== Salmo salar ldha, L-lactate dehydrogenase ==

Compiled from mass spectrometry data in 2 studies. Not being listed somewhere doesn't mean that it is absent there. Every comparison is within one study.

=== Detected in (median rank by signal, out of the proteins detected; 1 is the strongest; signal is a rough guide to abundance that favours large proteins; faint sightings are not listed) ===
  pituitary gland [rank 44 of 9400 (1 study)]
  foodcrust [rank 7 of 190 (1 study)]
  cerebellum [rank 840 of 9300 (1 study)]
  optic tectum [rank 1000 of 9400 (1 study)]
  telencephalon [rank 1100 of 9700 (1 study)]
  medulla oblongata [rank 1300 of 9100 (1 study)]